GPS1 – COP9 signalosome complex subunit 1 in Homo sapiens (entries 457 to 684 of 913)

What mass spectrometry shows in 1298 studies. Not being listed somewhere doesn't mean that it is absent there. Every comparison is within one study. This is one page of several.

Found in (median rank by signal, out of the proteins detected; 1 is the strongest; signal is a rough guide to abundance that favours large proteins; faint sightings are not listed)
• PLB-985 cells  no. 1700 of 5900 (1 study)
• iPS cells  no. 1300 of 3400 (5 studies, 720 to 1500)
• nasal mucosa  no. 1400 of 4000 (1 study)
• RD cells  no. 1900 of 7700 (2 studies, 1700 to 2100)
• Huh-7 Lunet cells  no. 1100 of 2700 (1 study)
• Caki-1 cells  no. 1300 of 3400 (1 study)
• HepaRG cells  no. 1000 of 2200 (2 studies, 440 to 1600)
• HK-2 cells (Homo sapiens with Severe acute respiratory syndrome coronavirus 2)  no. 1500 of 4300 (1 study)
• stem cell-derived cardiomyocyte aggregates  no. 1400 of 4000 (1 study)
• MM6 cells  no. 1700 of 5900 (1 study)
• HMC3 cells  no. 2000 of 8100 (2 studies, 840 to 3100)
• SNU-387 cells  no. 1800 of 6300 (2 studies, 1200 to 2300)
• A-498 cells  no. 1600 of 5300 (2 studies, 1300 to 2000)
• Expi293F cells  no. 1300 of 3400 (1 study)
• SD-1 cells  no. 1700 of 5700 (1 study)
• bone marrow plasma cells  no. 1600 of 4900 (2 studies, 950 to 2200)
• bone marrow leukemic blasts  no. 1000 of 2200 (1 study)
• T cells  no. 1400 of 3700 (7 studies, 1100 to 1600)
• exocrine pancreas  no. 1700 of 5800 (2 studies, 1400 to 2000)
• LOUCY cells  no. 1300 of 3600 (1 study)
• mammary epithelial and breast cancer cell lines  no. 1500 of 4300 (1 study)
• LM3 cells  no. 1600 of 5300 (1 study)
• HEL cells  no. 1600 of 5500 (1 study)
• AsPC-1 cells  no. 1600 of 5300 (2 studies, 1200 to 2100)
• cancer cell lines  no. 1900 of 6900 (2 studies, 1700 to 2000)
• colorectal adenoma  no. 1600 of 5200 (2 studies, 1300 to 1900)
• CD34+ bone marrow cells  no. 1400 of 4100 (1 study)
• Caco-2 cells  no. 1600 of 4900 (6 studies, 1400 to 1900)
• skeletal muscle fibers  no. 1000 of 2200 (5 studies, 940 to 1800)
• occipital artery  no. 1400 of 4200 (1 study)
• NT2-D1 cells  no. 1600 of 4800 (1 study)
• seminal vesicle  no. 960 of 1800 (1 study)
• LGG275 astrocytoma cells  no. 1600 of 5300 (1 study)
• SK-N-SH cells (Homo sapiens with Japanese encephalitis virus)  no. 1300 of 3200 (1 study)
• EA.hy926 cells  no. 2000 of 7900 (2 studies, 1900 to 2000)
• SKOV3-IP1 cells  no. 1800 of 6300 (1 study)
• colorectal cancer organoids  no. 1800 of 6300 (2 studies, 1700 to 1900)
• LP-1 cells  no. 2000 of 8100 (1 study)
• Patu-T cells  no. 1200 of 2800 (1 study)
• KURAMOCHI cells  no. 1600 of 5100 (1 study)
• myoblasts (Homo sapiens with Zika virus)  no. 1300 of 3300 (1 study)
• Tig120 fibroblasts  no. 1300 of 3500 (1 study)
• IGROV1 cells  no. 1600 of 5200 (1 study)
• Caki-2 cells  no. 1300 of 3300 (1 study)
• LNCaP-abl cells  no. 980 of 1900 (1 study)
• SET-2 cells  no. 1700 of 5900 (1 study)
• dermis  no. 1100 of 2500 (2 studies, 780 to 1500)
• NCI-H1568 cells  no. 1900 of 7200 (1 study)
• patient-derived tumoroids  no. 1800 of 6600 (1 study)
• RPE1 cells  no. 1400 of 3800 (4 studies, 1100 to 1600)
• MCF-7 cells  no. 1500 of 4600 (30 studies, middle half 1200 to 1800)
• ChiPS4 cells  no. 1400 of 3900 (1 study)
• right atrial appendage  no. 1400 of 3900 (1 study)
• HL-60 cells  no. 1700 of 5500 (4 studies, 1100 to 1900)
• MCF10A cells  no. 1500 of 4500 (10 studies, middle half 1200 to 1700)
• bone marrow reticulocytes  no. 950 of 1700 (1 study)
• BT-549 cells  no. 1800 of 5900 (4 studies, 1400 to 3000)
• 2102Ep cells  no. 1300 of 3200 (1 study)
• pancreatic tumor  no. 2000 of 7600 (3 studies, 1700 to 2700)
• mitral valve  no. 1200 of 3000 (1 study)
• peripheral blood leukocytes  no. 1500 of 4100 (1 study)
• peripheral blood leukemia cells  no. 1700 of 5600 (3 studies, 1500 to 1800)
• induced hepatocytes  no. 1800 of 5900 (1 study)
• H1688 cells  no. 1100 of 2200 (1 study)
• DLD-1 cells  no. 1500 of 4200 (8 studies, middle half 1300 to 1600)
• TIG-3 cells  no. 1900 of 6700 (1 study)
• P12-ICHIKAWA cells  no. 1300 of 3300 (1 study)
• naive pluripotent stem cells  no. 1500 of 4300 (1 study)
• exocrine pancreas parenchyma  no. 1200 of 2500 (1 study)
• WM-266-4 cells  no. 1200 of 2500 (1 study)
• ovarian clear cell carcinoma cells  no. 1800 of 6100 (1 study)
• SUIT-2 cells  no. 1100 of 2300 (2 studies, 1100 to 1200)
• KMS-34 cells  no. 1600 of 4700 (1 study)
• temporal lobe  no. 1400 of 3800 (1 study)
• fibroblasts (Homo sapiens with Murine respirovirus)  no. 2000 of 7300 (1 study)
• MUTZ-3 cells  no. 1500 of 4200 (1 study)
• skin  no. 1400 of 3600 (8 studies, middle half 1000 to 1600)
• ALL-SIL cells  no. 1300 of 3300 (1 study)
• intestinal epithelial cell monolayers  no. 1700 of 5500 (1 study)
• liver metastasis  no. 2000 of 7000 (1 study)
• oral squamous cell carcinoma tissue  no. 970 of 1700 (1 study)
• iPSC-derived astrocytes  no. 1900 of 6800 (4 studies, 1100 to 2900)
• breast  no. 1900 of 6600 (2 studies, 1800 to 2000)
• middle temporal gyrus  no. 1300 of 3200 (1 study)
• OVCAR-8 cells  no. 1800 of 6000 (3 studies, 1100 to 2100)
• SW48 cells  no. 1400 of 3400 (1 study)
• JSQ-3 cells  no. 1300 of 3300 (1 study)
• brainstem organoids  no. 1300 of 3000 (1 study)
• HFFF-TERT fibroblasts (Homo sapiens with human cytomegalovirus)  no. 1800 of 5800 (1 study)
• HD-MB03 cells  no. 1600 of 4300 (2 studies, 1500 to 1600)
• activated CD4+ T cells  no. 1400 of 3400 (1 study)
• lung tumor  no. 1600 of 4700 (5 studies, 1400 to 3300)
• KYSE-270 cells  no. 2200 of 8300 (1 study)
• vertebra  no. 1800 of 5700 (1 study)
• KARPAS-45 cells  no. 1400 of 3400 (1 study)
• KG-1 cells  no. 1900 of 6000 (1 study)
• SK-N-SH cells (Homo sapiens with West Nile virus)  no. 1400 of 3200 (1 study)
• Huh7 cells  no. 2000 of 7000 (12 studies, middle half 1700 to 2100)
• MOLM-13 cells  no. 1800 of 5800 (3 studies, 590 to 2100)
• testis  no. 1500 of 3900 (2 studies, 1100 to 1900)
• OVCAR-3 cells  no. 2200 of 8700 (2 studies, 1600 to 2900)
• sensorimotor cortex  no. 1400 of 3200 (1 study)
• Burkitt lymphoma tumor  no. 1700 of 4900 (1 study)
• OE19 cells  no. 1400 of 3200 (1 study)
• vertebra bone marrow  no. 1800 of 5400 (1 study)
• transplanted colon organoids  no. 1700 of 4700 (1 study)
• craniopharyngioma  no. 1500 of 3600 (1 study)
• CD8+ T cells  no. 1200 of 2600 (3 studies, 1100 to 1600)
• microglia  no. 2100 of 7200 (1 study)
• interventricular septum  no. 1800 of 5400 (1 study)
• colon  no. 1600 of 4400 (7 studies, 1000 to 2600)
• colon goblet cells  no. 2000 of 6800 (1 study)
• gastric cancer cell lines  no. 2100 of 7500 (1 study)
• iPSC-derived macrophages  no. 1700 of 4500 (4 studies, 1100 to 2000)
• coronary artery endothelial cells  no. 1500 of 3900 (4 studies, 840 to 1800)
• heart left ventricle  no. 1600 of 4300 (4 studies, 830 to 1700)
• pancreatic duct-like organoids  no. 1800 of 5200 (2 studies, 1500 to 2000)
• OCI-AML3 cells  no. 1600 of 4300 (3 studies, 870 to 1800)
• induced regulatory T cells  no. 1500 of 3500 (1 study)
• HPAF-II cells  no. 1300 of 2700 (3 studies, 1100 to 1400)
• astrocytes (Homo sapiens with Human immunodeficiency virus 1 with Severe acute respiratory syndrome coronavirus 2)  no. 1900 of 5600 (1 study)
• endothelial colony forming cells  no. 2300 of 8300 (1 study)
• meninges  no. 1300 of 2800 (2 studies, 1000 to 1600)
• blood neutrophils  no. 1600 of 3900 (8 studies, middle half 1400 to 1700)
• THP-1 macrophages  no. 1800 of 4900 (7 studies, 1600 to 2500)
• hippocampus  no. 1600 of 4200 (3 studies, 540 to 1900)
• Huh7 xenograft tumor (Homo sapiens with Mus musculus)  no. 1700 of 4400 (1 study)
• PL45 cells  no. 1200 of 2500 (1 study)
• HSB-2 cells  no. 1400 of 3300 (1 study)
• pancreatic stroma  no. 1100 of 2000 (1 study)
• U937 cells  no. 1800 of 5400 (6 studies, 1100 to 2400)
• SQ20B cells  no. 1400 of 3200 (1 study)
• colorectal tumor  no. 1800 of 5100 (4 studies, 1600 to 2300)
• HSMM-C3 cells  no. 1600 of 4100 (1 study)
• RD cells (Homo sapiens with Enterovirus A71)  no. 1300 of 2600 (1 study)
• NCI-H838 cells  no. 1400 of 3100 (1 study)
• KGN cells  no. 1600 of 4100 (3 studies, 1000 to 1700)
• lung  no. 1600 of 4000 (8 studies, middle half 1500 to 2000)
• Huh7 cells (Homo sapiens with MERS coronavirus)  no. 2100 of 6900 (1 study)
• SK-N-SH cells  no. 1500 of 3300 (1 study)
• AML cells  no. 1900 of 5800 (4 studies, 1200 to 3500)
• MOLT-16 cells  no. 1500 of 3400 (1 study)
• ocular surface  no. 1000 of 1600 (1 study)
• Hs 766T cells  no. 1300 of 2400 (2 studies, 1200 to 1300)
• H292 cells  no. 1000 of 1700 (1 study)
• skeletal muscle myotubes  no. 1500 of 3400 (2 studies, 1200 to 1800)
• MM.1S cells  no. 1900 of 5600 (8 studies, middle half 1700 to 2100)
• granulosa cells  no. 1600 of 4000 (4 studies, 1200 to 2000)
• A549-ACE2 cells (Homo sapiens with Severe acute respiratory syndrome-related coronavirus)  no. 1900 of 5700 (1 study)
• prostate  no. 1300 of 2500 (3 studies, 1200 to 1700)
• foreskin fibroblasts  no. 1400 of 3000 (3 studies, 1200 to 1700)
• peripheral blood AML blasts  no. 1900 of 5500 (1 study)
• SK-OV-3 cells  no. 1700 of 4400 (4 studies, 1400 to 2600)
• astrocytes (Homo sapiens with Severe acute respiratory syndrome coronavirus 2)  no. 1900 of 5600 (1 study)
• SK-BR-3 cells  no. 1900 of 5600 (3 studies, 1500 to 3000)
• T2 cells  no. 1800 of 4700 (1 study)
• KG-1a cells  no. 2000 of 6000 (1 study)
• colon organoids  no. 1900 of 5400 (2 studies, 1700 to 2200)
• NLF cells  no. 1600 of 3600 (1 study)
• IMR-32 cells  no. 1500 of 3200 (1 study)
• cardiac microtissue  no. 1500 of 3300 (1 study)
• trophectoderm stem cells  no. 1400 of 3000 (1 study)
• motor cortex  no. 1400 of 3000 (1 study)
• RPMI-8226 cells  no. 2100 of 6200 (2 studies, 1700 to 2500)
• pancreatic islets  no. 1800 of 4700 (3 studies, 1300 to 1800)
• iPSC-derived cardiac cells  no. 2200 of 6800 (1 study)
• SiHa cells (Homo sapiens with Human papillomavirus type 16)  no. 1700 of 3900 (1 study)
• tonsil  no. 1600 of 3600 (2 studies, 1400 to 1800)
• frontal lobe  no. 1400 of 3000 (1 study)
• muscle-tendon tissue  no. 1400 of 3000 (1 study)
• kidney cortex  no. 1800 of 4600 (2 studies)
• AMO-1 cells  no. 1900 of 5300 (1 study)
• kidney organoids  no. 1600 of 3800 (2 studies, 1300 to 2000)
• HFFF-TERT fibroblasts (Homo sapiens with Human betaherpesvirus 5)  no. 2200 of 7000 (2 studies, 1800 to 2700)
• RPTEC/TERT1 cells  no. 1700 of 4000 (1 study)
• colon mucosa  no. 1800 of 4600 (2 studies, 1700 to 1900)
• BT12 cells  no. 1300 of 2400 (1 study)
• CD3+ T cells  no. 1500 of 3100 (1 study)
• choroid plexus organoids  no. 2100 of 6300 (1 study)
• EGI-1 cells  no. 2000 of 5800 (1 study)
• A1847 cells  no. 1800 of 4400 (1 study)
• intestinal organoid monolayers (Homo sapiens with microbial community)  no. 2100 of 6300 (1 study)
• RS4;11 cells  no. 2000 of 5800 (1 study)
• left ventricle myocardium  no. 1400 of 2700 (2 studies)
• SeAx cells  no. 1600 of 3500 (1 study)
• myocardium  no. 1400 of 2800 (1 study)
• nasal epithelium ALI culture  no. 1800 of 4300 (1 study)
• CFPAC-1 cells  no. 1300 of 2200 (2 studies, 1200 to 1400)
• heart  no. 1400 of 2800 (5 studies, 1200 to 1900)
• monocyte-derived macrophages  no. 2000 of 5700 (5 studies, 1800 to 2100)
• THP-1 macrophages (Homo sapiens with Vaccinia virus)  no. 2300 of 7200 (1 study)
• PC-3 and PC-3M cells  no. 1400 of 2600 (1 study)
• HPAC cells  no. 1300 of 2400 (3 studies, 1300 to 1400)
• glioblastoma primary cells  no. 1500 of 3200 (1 study)
• neutrophils  no. 1500 of 3100 (4 studies, 1000 to 1600)
• stem cell-derived cerebral organoids  no. 2000 of 5600 (1 study)
• podocytes  no. 1400 of 2700 (2 studies)
• right ventricle myocardium  no. 1400 of 2600 (1 study)
• AML blasts  no. 2100 of 5800 (2 studies, 1800 to 2400)
• HCA2 fibroblasts  no. 1200 of 2000 (1 study)
• iPSC-derived midbrain progenitor cells  no. 2200 of 6700 (1 study)
• RCC4 cells  no. 2200 of 6300 (1 study)
• Capan-2 cells  no. 1400 of 2400 (3 studies, 1300 to 1400)
• low-density neutrophils  no. 1600 of 3200 (1 study)
• nasal epithelium ALI culture (Homo sapiens with Severe acute respiratory syndrome coronavirus 2)  no. 1800 of 4300 (1 study)
• visceral adipose tissue  no. 1300 of 2300 (1 study)
• type 1 skeletal muscle fibers  no. 1200 of 1900 (1 study)
• tear fluid  no. 1600 of 3100 (4 studies, 1100 to 1600)
• ME-1 cells  no. 2100 of 5800 (1 study)
• breast tumor  no. 1700 of 3700 (6 studies, 1200 to 3000)
• HSC-6 cells  no. 1600 of 3200 (1 study)
• RC-K8 cells  no. 2500 of 7800 (1 study)
• skin-derived mast cells  no. 1800 of 4100 (1 study)
• honeycomb cyst airway  no. 1700 of 3500 (1 study)
• adrenal medulla  no. 1400 of 2400 (1 study)
• oral squamous cell carcinoma  no. 1900 of 4600 (1 study)
• HCC1937 cells  no. 1800 of 4100 (1 study)
• monocyte-derived mature dendritic cells  no. 1800 of 3900 (1 study)
• type 2 skeletal muscle fibers  no. 1300 of 1900 (1 study)
• RERF-LC-KJ cells  no. 1600 of 3300 (1 study)
• olfactory mucosa  no. 1700 of 3300 (1 study)
• primary hepatocytes  no. 2100 of 5400 (2 studies)
• carotid atherosclerotic plaque  no. 1900 of 4400 (1 study)
• hepatic progenitor cells  no. 1700 of 3400 (1 study)
• adipose-derived stem cells  no. 1600 of 3100 (1 study)
• OCI-Ly1 cells  no. 2600 of 7900 (1 study)
• brown adipocytes  no. 1600 of 3100 (1 study)
• stratum corneum  no. 1700 of 3500 (1 study)